# Rbl2 (Retinoblastoma-like protein 2) in Rattus norvegicus

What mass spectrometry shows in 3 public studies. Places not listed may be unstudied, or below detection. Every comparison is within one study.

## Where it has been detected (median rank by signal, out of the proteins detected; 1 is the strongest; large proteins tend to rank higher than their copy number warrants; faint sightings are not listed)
• right ventricle — #560 of 1000 (1 study)
• cultured neuronal cells — #3300 of 6300 (1 study)

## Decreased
• thapsigargin 200 nM (16 h) vs untreated — rat INS-1E insulinoma cells — 2.1x (n=2)
• thapsigargin 200 nM (24 h) vs untreated — rat INS-1E insulinoma cells — 1.7x (n=2)